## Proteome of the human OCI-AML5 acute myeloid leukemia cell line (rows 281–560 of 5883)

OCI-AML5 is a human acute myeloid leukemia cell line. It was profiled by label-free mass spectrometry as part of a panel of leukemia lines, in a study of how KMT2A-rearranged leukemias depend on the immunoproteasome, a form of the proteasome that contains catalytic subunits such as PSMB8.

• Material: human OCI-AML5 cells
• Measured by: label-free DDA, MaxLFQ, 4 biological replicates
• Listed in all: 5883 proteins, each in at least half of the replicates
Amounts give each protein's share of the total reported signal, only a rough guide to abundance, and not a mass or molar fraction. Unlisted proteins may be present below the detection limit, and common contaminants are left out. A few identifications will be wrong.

| gene | protein | amount (ppm) | detected in |
| --- | --- | --- | --- |
| DARS1 | Aspartate--tRNA ligase, cytoplasmic | 720 | 4/4 |
| ILF2 | Interleukin enhancer-binding factor 2 | 720 | 4/4 |
| HMGB2 | High mobility group protein B2 | 710 | 4/4 |
| PDIA4 | Protein disulfide-isomerase A4 | 710 | 4/4 |
| EEF1B2 | Elongation factor 1-beta | 710 | 4/4 |
| CCAR2 | Cell cycle and apoptosis regulator protein 2 | 710 | 4/4 |
| PCBP2 | Poly(rC)-binding protein 2 | 710 | 4/4 |
| GART | Trifunctional purine biosynthetic protein adenosine-3 | 710 | 4/4 |
| TPT1 | Translationally-controlled tumor protein | 710 | 4/4 |
| COPA | Coatomer subunit alpha | 700 | 4/4 |
| FUS | RNA-binding protein FUS | 700 | 4/4 |
| NUMA1 | Nuclear mitotic apparatus protein 1 | 700 | 4/4 |
| PRKCSH | Glucosidase 2 subunit beta | 700 | 4/4 |
| SRSF1 | Serine/arginine-rich splicing factor 1 | 700 | 4/4 |
| RPL24 | Large ribosomal subunit protein eL24 | 700 | 4/4 |
| SH3BGRL3 | SH3 domain-binding glutamic acid-rich-like protein 3 | 690 | 4/4 |
| RUVBL1 | RuvB-like 1 | 690 | 4/4 |
| PDIA6 | Protein disulfide-isomerase A6 | 690 | 4/4 |
| IARS1 | Isoleucine--tRNA ligase, cytoplasmic | 680 | 4/4 |
| RPS15 | Small ribosomal subunit protein uS19 | 680 | 4/4 |
| SUPT16H | FACT complex subunit SPT16 | 680 | 4/4 |
| MYL6 | Myosin light polypeptide 6 | 680 | 4/4 |
| ANXA2/ANXA2P2 | Annexin A2 | 670 | 4/4 |
| HNRNPF | Heterogeneous nuclear ribonucleoprotein F | 670 | 4/4 |
| DDX1 | ATP-dependent RNA helicase DDX1 | 670 | 4/4 |
| CAND1 | Cullin-associated NEDD8-dissociated protein 1 | 670 | 4/4 |
| PLIN3 | Perilipin-3 | 670 | 4/4 |
| CDC42 | Cell division control protein 42 homolog | 660 | 4/4 |
| DNMT1 | DNA (cytosine-5)-methyltransferase 1 | 660 | 4/4 |
| RPL10 | Large ribosomal subunit protein uL16 | 660 | 4/4 |
| IDH2 | Isocitrate dehydrogenase [NADP], mitochondrial | 660 | 4/4 |
| MCM2 | DNA replication licensing factor MCM2 | 660 | 4/4 |
| LRRC59 | Leucine-rich repeat-containing protein 59 | 660 | 4/4 |
| PSMD1 | 26S proteasome non-ATPase regulatory subunit 1 | 650 | 4/4 |
| ETFA | Electron transfer flavoprotein subunit alpha, mitochondrial | 650 | 4/4 |
| UBE2N | Ubiquitin-conjugating enzyme E2 N | 650 | 4/4 |
| PTGES3 | Prostaglandin E synthase 3 | 650 | 4/4 |
| G3BP1 | Ras GTPase-activating protein-binding protein 1 | 650 | 4/4 |
| CAPZA1 | F-actin-capping protein subunit alpha-1 | 650 | 4/4 |
| DHX15 | ATP-dependent RNA helicase DHX15 | 640 | 4/4 |
| MAT2A | S-adenosylmethionine synthase isoform type-2 | 640 | 4/4 |
| VPS35 | Vacuolar protein sorting-associated protein 35 | 640 | 4/4 |
| SF3B2 | Splicing factor 3B subunit 2 | 630 | 4/4 |
| RPL9 | Large ribosomal subunit protein uL6 | 630 | 4/4 |
| RPS15A | Small ribosomal subunit protein uS8 | 630 | 4/4 |
| KARS1 | Lysine--tRNA ligase | 630 | 4/4 |
| RPS17 | Small ribosomal subunit protein eS17 | 630 | 4/4 |
| RHOA | Transforming protein RhoA | 620 | 4/4 |
| YARS1 | Tyrosine--tRNA ligase, cytoplasmic | 620 | 4/4 |
| EIF5B | Eukaryotic translation initiation factor 5B | 620 | 4/4 |
| ARPC2 | Actin-related protein 2/3 complex subunit 2 | 620 | 4/4 |
| HYOU1 | Hypoxia up-regulated protein 1 | 620 | 4/4 |
| RANBP2 | E3 SUMO-protein ligase RanBP2 | 620 | 4/4 |
| GMPS | GMP synthase [glutamine-hydrolyzing] | 610 | 4/4 |
| RPL13A | Large ribosomal subunit protein uL13 | 610 | 4/4 |
| ACTR2 | Actin-related protein 2 | 610 | 4/4 |
| PDCD6IP | Programmed cell death 6-interacting protein | 610 | 4/4 |
| LARS1 | Leucine--tRNA ligase, cytoplasmic | 610 | 4/4 |
| SF3B3 | Splicing factor 3B subunit 3 | 610 | 4/4 |
| RPL27A | Large ribosomal subunit protein uL15 | 610 | 4/4 |
| TRAP1 | Heat shock protein 75 kDa, mitochondrial | 610 | 4/4 |
| RAC2 | Ras-related C3 botulinum toxin substrate 2 | 610 | 4/4 |
| PSMA1 | Proteasome subunit alpha type-1 | 600 | 4/4 |
| CAPG | Macrophage-capping protein | 600 | 4/4 |
| PSMD11 | 26S proteasome non-ATPase regulatory subunit 11 | 600 | 4/4 |
| ANXA1 | Annexin A1 | 600 | 4/4 |
| MIF | Macrophage migration inhibitory factor | 600 | 4/4 |
| AHCY | Adenosylhomocysteinase | 600 | 4/4 |
| SF3A1 | Splicing factor 3A subunit 1 | 590 | 4/4 |
| PSMA5 | Proteasome subunit alpha type-5 | 590 | 4/4 |
| VDAC3 | Non-selective voltage-gated ion channel VDAC3 | 590 | 4/4 |
| S100A4 | Protein S100-A4 | 590 | 4/4 |
| FUBP1 | Far upstream element-binding protein 1 | 590 | 4/4 |
| ATP5PB | ATP synthase peripheral stalk subunit b, mitochondrial | 590 | 4/4 |
| H2AZ2/H2AZ1 | Histone H2A.V | 580 | 4/4 |
| COX4I1 | Cytochrome c oxidase subunit 4 isoform 1, mitochondrial | 580 | 4/4 |
| RPS20 | Small ribosomal subunit protein uS10 | 580 | 4/4 |
| RPL18A | Large ribosomal subunit protein eL20 | 580 | 4/4 |
| EIF2S3/EIF2S3B | Eukaryotic translation initiation factor 2 subunit 3 | 580 | 4/4 |
| UQCRC1 | Cytochrome b-c1 complex subunit 1, mitochondrial | 580 | 4/4 |
| BTF3 | Transcription factor BTF3 | 570 | 4/4 |
| GNAI2 | Guanine nucleotide-binding protein G(i) subunit alpha-2 | 570 | 4/4 |
| HNRNPAB | Heterogeneous nuclear ribonucleoprotein A/B | 570 | 4/4 |
| RARS1 | Arginine--tRNA ligase, cytoplasmic | 570 | 4/4 |
| CHD4 | Chromodomain-helicase-DNA-binding protein 4 | 570 | 4/4 |
| RANBP1 | Ran-specific GTPase-activating protein | 570 | 4/4 |
| PSMA7 | Proteasome subunit alpha type-7 | 560 | 4/4 |
| ARPC5 | Actin-related protein 2/3 complex subunit 5 | 560 | 4/4 |
| QARS1 | Glutamine--tRNA ligase | 560 | 4/4 |
| RPS21 | Small ribosomal subunit protein eS21 | 560 | 4/4 |
| ABCE1 | ATP-binding cassette sub-family E member 1 | 560 | 4/4 |
| ARF1 | ADP-ribosylation factor 1 | 560 | 4/4 |
| CDC37 | Hsp90 co-chaperone Cdc37 | 560 | 4/4 |
| TPP2 | Tripeptidyl-peptidase 2 | 560 | 4/4 |
| MYBBP1A | Myb-binding protein 1A | 560 | 4/4 |
| TOP1 | DNA topoisomerase 1 | 560 | 4/4 |
| XPO1 | Exportin-1 | 550 | 4/4 |
| HCLS1 | Hematopoietic lineage cell-specific protein | 550 | 4/4 |
| SDHA | Succinate dehydrogenase [ubiquinone] flavoprotein subunit, mitochondrial | 550 | 4/4 |
| DDB1 | DNA damage-binding protein 1 | 550 | 4/4 |
| CACYBP | Calcyclin-binding protein | 550 | 4/4 |
| ADAR | Double-stranded RNA-specific adenosine deaminase | 550 | 4/4 |
| ARHGEF2 | Rho guanine nucleotide exchange factor 2 | 550 | 4/4 |
| NNT | NAD(P) transhydrogenase, mitochondrial | 540 | 4/4 |
| VDAC2 | Non-selective voltage-gated ion channel VDAC2 | 540 | 4/4 |
| HLA-A | HLA class I histocompatibility antigen, A alpha chain | 540 | 4/4 |
| CD44 | CD44 antigen | 540 | 4/4 |
| H2BC21/H2BC11/H2BC3/… | Histone H2B type 2-E | 540 | 4/4 |
| OLA1 | Obg-like ATPase 1 | 540 | 4/4 |
| PSMC4 | 26S proteasome regulatory subunit 6B | 540 | 4/4 |
| FBL | rRNA 2'-O-methyltransferase fibrillarin | 530 | 4/4 |
| EIF3L | Eukaryotic translation initiation factor 3 subunit L | 530 | 4/4 |
| NOP58 | Nucleolar protein 58 | 530 | 4/4 |
| SRSF7 | Serine/arginine-rich splicing factor 7 | 530 | 4/4 |
| GSPT1 | Eukaryotic peptide chain release factor GTP-binding subunit ERF3A | 530 | 4/4 |
| RPS16 | Small ribosomal subunit protein uS9 | 530 | 4/4 |
| RUVBL2 | RuvB-like 2 | 530 | 4/4 |
| SMC3 | Structural maintenance of chromosomes protein 3 | 530 | 4/4 |
| GSTO1 | Glutathione S-transferase omega-1 | 530 | 4/4 |
| ERP29 | Endoplasmic reticulum resident protein 29 | 530 | 4/4 |
| PPIB | Peptidyl-prolyl cis-trans isomerase B | 530 | 4/4 |
| PRPF19 | Pre-mRNA-processing factor 19 | 520 | 4/4 |
| PTPRC | Receptor-type tyrosine-protein phosphatase C | 520 | 4/4 |
| SRSF3 | Serine/arginine-rich splicing factor 3 | 520 | 4/4 |
| CS | Citrate synthase, mitochondrial | 520 | 4/4 |
| NOP56 | Nucleolar protein 56 | 520 | 4/4 |
| SRRM2 | Serine/arginine repetitive matrix protein 2 | 520 | 4/4 |
| TMPO | Lamina-associated polypeptide 2, isoform alpha | 520 | 4/4 |
| CNBP | CCHC-type zinc finger nucleic acid binding protein | 510 | 4/4 |
| MYO1G | Unconventional myosin-Ig | 510 | 4/4 |
| CAPRIN1 | Caprin-1 | 510 | 4/4 |
| THRAP3 | Thyroid hormone receptor-associated protein 3 | 510 | 4/4 |
| SP100 | Nuclear autoantigen Sp-100 | 510 | 4/4 |
| LRRFIP1 | Leucine-rich repeat flightless-interacting protein 1 | 510 | 4/4 |
| ITGAL | Integrin alpha-L | 510 | 4/4 |
| ANP32B | Acidic leucine-rich nuclear phosphoprotein 32 family member B | 510 | 4/4 |
| SMC1A | Structural maintenance of chromosomes protein 1A | 510 | 4/4 |
| RPS10 | Small ribosomal subunit protein eS10 | 510 | 4/4 |
| ATP5PD | ATP synthase peripheral stalk subunit d, mitochondrial | 510 | 4/4 |
| HNRNPDL | Heterogeneous nuclear ribonucleoprotein D-like | 510 | 4/4 |
| PFKP | ATP-dependent 6-phosphofructokinase, platelet type | 500 | 4/4 |
| EIF4B | Eukaryotic translation initiation factor 4B | 500 | 4/4 |
| UPF1 | Regulator of nonsense transcripts 1 | 500 | 4/4 |
| MARS1 | Methionine--tRNA ligase, cytoplasmic | 500 | 4/4 |
| COX5A | Cytochrome c oxidase subunit 5A, mitochondrial | 500 | 4/4 |
| RPL32 | Large ribosomal subunit protein eL32 | 500 | 4/4 |
| PDCD4 | Programmed cell death protein 4 | 490 | 4/4 |
| ALYREF | THO complex subunit 4 | 490 | 4/4 |
| PAK2 | Serine/threonine-protein kinase PAK 2 | 490 | 4/4 |
| ELAVL1 | ELAV-like protein 1 | 490 | 4/4 |
| RPL28 | Large ribosomal subunit protein eL28 | 490 | 4/4 |
| PGM2 | Phosphopentomutase | 490 | 4/4 |
| RBBP7 | Histone-binding protein RBBP7 | 490 | 4/4 |
| RSL1D1 | Ribosomal L1 domain-containing protein 1 | 480 | 4/4 |
| EZR | Ezrin | 480 | 4/4 |
| HADHA | Trifunctional enzyme subunit alpha, mitochondrial | 480 | 4/4 |
| PFAS | Phosphoribosylformylglycinamidine synthase | 480 | 4/4 |
| STRAP | Serine-threonine kinase receptor-associated protein | 480 | 4/4 |
| AP1B1 | AP-1 complex subunit beta-1 | 480 | 4/4 |
| GLUD1 | Glutamate dehydrogenase 1, mitochondrial | 470 | 4/4 |
| LONP1 | Lon protease homolog, mitochondrial | 470 | 4/4 |
| FEN1 | Flap endonuclease 1 | 470 | 4/4 |
| RPS23 | Small ribosomal subunit protein uS12 | 470 | 4/4 |
| TXNDC5 | Thioredoxin domain-containing protein 5 | 470 | 4/4 |
| INPP5D | Phosphatidylinositol 3,4,5-trisphosphate 5-phosphatase 1 | 470 | 4/4 |
| GNB1 | Guanine nucleotide-binding protein G(I)/G(S)/G(T) subunit beta-1 | 470 | 4/4 |
| TARS1 | Threonine--tRNA ligase 1, cytoplasmic | 460 | 4/4 |
| SLC25A3 | Solute carrier family 25 member 3 | 460 | 4/4 |
| ST13/ST13P5 | Hsc70-interacting protein | 460 | 4/4 |
| RANGAP1 | Ran GTPase-activating protein 1 | 460 | 4/4 |
| GARS1 | Glycine--tRNA ligase | 460 | 4/4 |
| PSMD13 | 26S proteasome non-ATPase regulatory subunit 13 | 460 | 4/4 |
| ARHGAP45 | Rho GTPase-activating protein 45 | 460 | 4/4 |
| EIF3G | Eukaryotic translation initiation factor 3 subunit G | 460 | 4/4 |
| RPL27 | Large ribosomal subunit protein eL27 | 460 | 4/4 |
| YWHAQ | 14-3-3 protein theta | 460 | 4/4 |
| ACIN1 | Apoptotic chromatin condensation inducer 1 | 460 | 4/4 |
| FMC1/LUC7L2 | Protein FMC1 homolog | 460 | 4/4 |
| H3-7 | Histone H3-7 | 450 | 4/4 |
| HUWE1 | E3 ubiquitin-protein ligase HUWE1 | 450 | 4/4 |
| RPL14 | Large ribosomal subunit protein eL14 | 450 | 4/4 |
| BANF1 | Barrier-to-autointegration factor | 450 | 4/4 |
| SRRT | Serrate RNA effector molecule homolog | 450 | 4/4 |
| KPNA2 | Importin subunit alpha-1 | 450 | 4/4 |
| MTDH | Protein LYRIC | 450 | 4/4 |
| COPB1 | Coatomer subunit beta | 450 | 4/4 |
| RPL34 | Large ribosomal subunit protein eL34 | 450 | 4/4 |
| AHSA1 | Activator of 90 kDa heat shock protein ATPase homolog 1 | 450 | 4/4 |
| GTF2I | General transcription factor II-I | 450 | 4/4 |
| VCL | Vinculin | 450 | 4/4 |
| ARPC4 | Actin-related protein 2/3 complex subunit 4 | 450 | 4/4 |
| HP1BP3 | Heterochromatin protein 1-binding protein 3 | 450 | 4/4 |
| RPN2 | Dolichyl-diphosphooligosaccharide--protein glycosyltransferase subunit 2 | 440 | 4/4 |
| SRSF6 | Serine/arginine-rich splicing factor 6 | 440 | 4/4 |
| CBX3 | Chromobox protein homolog 3 | 440 | 4/4 |
| UBE2L3 | Ubiquitin-conjugating enzyme E2 L3 | 440 | 4/4 |
| U2AF2 | Splicing factor U2AF 65 kDa subunit | 440 | 4/4 |
| SSRP1 | FACT complex subunit SSRP1 | 440 | 4/4 |
| EIF3E | Eukaryotic translation initiation factor 3 subunit E | 440 | 4/4 |
| NAA15 | N-alpha-acetyltransferase 15, NatA auxiliary subunit | 440 | 4/4 |
| DNAJA1 | DnaJ homolog subfamily A member 1 | 440 | 4/4 |
| PHGDH | D-3-phosphoglycerate dehydrogenase | 440 | 4/4 |
| PRRC2C | Protein PRRC2C | 440 | 4/4 |
| SMC4 | Structural maintenance of chromosomes protein 4 | 430 | 4/4 |
| ARPC3 | Actin-related protein 2/3 complex subunit 3 | 430 | 4/4 |
| PSMA6 | Proteasome subunit alpha type-6 | 430 | 4/4 |
| HDLBP | Vigilin | 430 | 4/4 |
| NUP210 | Nuclear pore membrane glycoprotein 210 | 420 | 4/4 |
| EIF3I | Eukaryotic translation initiation factor 3 subunit I | 420 | 4/4 |
| EIF4A3 | Eukaryotic initiation factor 4A-III | 420 | 4/4 |
| RPL30 | Large ribosomal subunit protein eL30 | 420 | 4/4 |
| PSMD7 | 26S proteasome non-ATPase regulatory subunit 7 | 420 | 4/4 |
| FDPS | Farnesyl pyrophosphate synthase | 420 | 4/4 |
| RPL31 | Large ribosomal subunit protein eL31 | 420 | 4/4 |
| DDOST | Dolichyl-diphosphooligosaccharide--protein glycosyltransferase 48 kDa subunit | 420 | 4/4 |
| NSF | Vesicle-fusing ATPase | 420 | 4/4 |
| PPP1CA | Serine/threonine-protein phosphatase PP1-alpha catalytic subunit | 420 | 4/4 |
| KHDRBS1 | KH domain-containing, RNA-binding, signal transduction-associated protein 1 | 420 | 4/4 |
| SF3A3 | Splicing factor 3A subunit 3 | 420 | 4/4 |
| FLNB | Filamin-B | 420 | 4/4 |
| H1-3 | Histone H1.3 | 420 | 4/4 |
| CSDE1 | Cold shock domain-containing protein E1 | 420 | 4/4 |
| EIF2S1 | Eukaryotic translation initiation factor 2 subunit 1 | 420 | 4/4 |
| TOR1AIP1 | Torsin-1A-interacting protein 1 | 410 | 4/4 |
| EIF3F | Eukaryotic translation initiation factor 3 subunit F | 410 | 4/4 |
| RPS27 | Small ribosomal subunit protein eS27 | 410 | 4/4 |
| CYRIB | CYFIP-related Rac1 interactor B | 410 | 4/4 |
| HSPA6 | Heat shock 70 kDa protein 6 | 410 | 3/4 |
| PSMD3 | 26S proteasome non-ATPase regulatory subunit 3 | 410 | 4/4 |
| EIF3D | Eukaryotic translation initiation factor 3 subunit D | 410 | 4/4 |
| RPS26/RPS26P11 | Small ribosomal subunit protein eS26 | 410 | 4/4 |
| RHOG | Rho-related GTP-binding protein RhoG | 410 | 4/4 |
| SNRNP70 | U1 small nuclear ribonucleoprotein 70 kDa | 410 | 4/4 |
| PFKL | ATP-dependent 6-phosphofructokinase, liver type | 410 | 4/4 |
| CBR1 | Carbonyl reductase [NADPH] 1 | 400 | 4/4 |
| RBM14 | RNA-binding protein 14 | 400 | 4/4 |
| EIF4H | Eukaryotic translation initiation factor 4H | 400 | 4/4 |
| EIF3J | Eukaryotic translation initiation factor 3 subunit J | 400 | 4/4 |
| NARS1 | Asparagine--tRNA ligase, cytoplasmic | 400 | 4/4 |
| SNRPD2 | Small nuclear ribonucleoprotein Sm D2 | 400 | 4/4 |
| IQGAP2 | Ras GTPase-activating-like protein IQGAP2 | 400 | 4/4 |
| TUBB8/TUBB8B | Tubulin beta-8 chain | 400 | 4/4 |
| TBCA | Tubulin-specific chaperone A | 400 | 4/4 |
| TTLL12 | Tubulin--tyrosine ligase-like protein 12 | 400 | 4/4 |
| KTN1 | Kinectin | 400 | 4/4 |
| DOCK2 | Dedicator of cytokinesis protein 2 | 390 | 4/4 |
| BCLAF1 | Bcl-2-associated transcription factor 1 | 390 | 4/4 |
| RPL21 | Large ribosomal subunit protein eL21 | 390 | 4/4 |
| TNPO1 | Transportin-1 | 390 | 4/4 |
| ERH | Enhancer of rudimentary homolog | 390 | 4/4 |
| NUP93 | Nuclear pore complex protein Nup93 | 390 | 4/4 |
| ATP6V1A | V-type proton ATPase catalytic subunit A | 390 | 4/4 |
| DECR1 | 2,4-dienoyl-CoA reductase [(3E)-enoyl-CoA-producing], mitochondrial | 390 | 4/4 |
| RAB7A | Ras-related protein Rab-7a | 390 | 4/4 |
| CKAP5 | Cytoskeleton-associated protein 5 | 390 | 4/4 |
| PSMC5 | 26S proteasome regulatory subunit 8 | 390 | 4/4 |
| RAD23B | UV excision repair protein RAD23 homolog B | 380 | 4/4 |
| VAMP8 | Vesicle-associated membrane protein 8 | 380 | 4/4 |
| LMNB2 | Lamin-B2 | 380 | 4/4 |
| ESYT1 | Extended synaptotagmin-1 | 380 | 4/4 |
| HMGA1 | High mobility group protein HMG-I/HMG-Y | 380 | 4/4 |
| DNM2 | Dynamin-2 | 380 | 4/4 |
| CORO7 | Coronin-7 | 380 | 4/4 |
| NHERF1 | Na(+)/H(+) exchange regulatory cofactor NHE-RF1 | 370 | 4/4 |
| IPO4 | Importin-4 | 370 | 4/4 |
| ATP2A2 | Sarcoplasmic/endoplasmic reticulum calcium ATPase 2 | 370 | 4/4 |
| NCAPD2 | Condensin complex subunit 1 | 370 | 4/4 |
| PSMA3 | Proteasome subunit alpha type-3 | 370 | 4/4 |
| SAFB2 | Scaffold attachment factor B2 | 370 | 4/4 |
| SRSF2 | Serine/arginine-rich splicing factor 2 | 370 | 4/4 |
| G3BP2 | Ras GTPase-activating protein-binding protein 2 | 370 | 4/4 |
| GMFG | Glia maturation factor gamma | 370 | 4/4 |
| ALDH18A1 | Delta-1-pyrroline-5-carboxylate synthase | 370 | 4/4 |
| SEPTIN2 | Septin-2 | 370 | 4/4 |
| EIF2S2 | Eukaryotic translation initiation factor 2 subunit 2 | 370 | 4/4 |
| DPYSL3 | Dihydropyrimidinase-related protein 3 | 360 | 4/4 |
| KIF5B | Kinesin-1 heavy chain | 360 | 4/4 |
| PGLS | 6-phosphogluconolactonase | 360 | 4/4 |
| FARSB | Phenylalanine--tRNA ligase beta subunit | 360 | 4/4 |
| UBA2 | SUMO-activating enzyme subunit 2 | 360 | 4/4 |